## STIP1 Stress-induced-phosphoprotein 1, Bos taurus

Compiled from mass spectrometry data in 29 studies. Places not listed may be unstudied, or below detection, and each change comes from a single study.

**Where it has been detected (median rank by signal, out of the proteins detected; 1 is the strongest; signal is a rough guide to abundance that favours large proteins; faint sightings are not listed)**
testis: rank 64 of 4400 (1 study)
arcuate nucleus: rank 64 of 4300 (1 study)
8-12 cell embryo: rank 54 of 1600 (1 study)
4-6 cell embryo: rank 59 of 1600 (1 study)
MDBK cells: rank 100 of 3100 (1 study)
MDBK cells (Bos taurus with Caprine alphaherpesvirus 1): rank 110 of 3100 (1 study)
rumen epithelium: rank 110 of 3000 (1 study)
endometrial epithelial cells: rank 96 of 1700 (1 study)
embryo: rank 98 of 1700 (1 study)
cerebral cortex: rank 83 of 1200 (1 study)
blastocyst: rank 110 of 2200 (2 studies, 90 to 140)
corpus luteum: rank 120 of 1700 (1 study)
oocytes: rank 87 of 700 (2 studies, 62 to 110)
anterior pituitary: rank 220 of 3800 (1 study)
kidney: rank 300 of 5200 (1 study)
granulosa cells: rank 290 of 4100 (1 study)
myoblasts: rank 330 of 4800 (1 study)
skeletal muscle: rank 140 of 590 (2 studies, 120 to 160)
cumulus cells: rank 300 of 2100 (1 study)
rumen wall: rank 170 of 560 (1 study)
milk somatic cells: rank 290 of 1500 (1 study)
longissimus thoracis muscle: rank 230 of 600 (1 study)
submandibular gland: rank 530 of 3100 (1 study)
vitreous humor: rank 350 of 1200 (1 study)
sperm: rank 1300 of 2500 (1 study)

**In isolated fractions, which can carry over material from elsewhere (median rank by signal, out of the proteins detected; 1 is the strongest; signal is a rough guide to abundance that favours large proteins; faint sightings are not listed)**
BL20 cells, extracellular vesicles (Bos taurus with Theileria annulata): rank 85 of 810 (1 study)
lens cortex, soluble fraction: rank 150 of 710 (1 study)
rod outer segments, membranes: rank 500 of 2900 (1 study)

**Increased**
TNFα/IL-6/sIL-6R cytokines vs untreated, in culture medium of knee articular cartilage explants from 1-2-week-old calves: 9.9x (n=3)

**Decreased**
conventional differentiation medium vs undifferentiated myoblasts in myoblast medium, in primary bovine myoblast lines derived from skeletal muscle and expanded in culture: 1.7x (n=2)

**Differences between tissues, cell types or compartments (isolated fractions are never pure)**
outer cortex region 2 vs inner cortex, in insoluble fraction of lens cortex fiber cells from bovine lenses: 1.8x lower (n=4)